Title: Sus scrofa ADGRE1, Adhesion G protein-coupled receptor E1

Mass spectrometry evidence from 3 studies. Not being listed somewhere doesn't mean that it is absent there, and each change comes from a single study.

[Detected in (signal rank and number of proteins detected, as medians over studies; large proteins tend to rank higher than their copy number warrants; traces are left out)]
  lung | #1200 of 4600 (1 study)
  lung | #1500 of 6100 (1 study)
  lung lower lobe | #1400 of 3200 (1 study)
  lung upper lobe | #1500 of 2900 (1 study)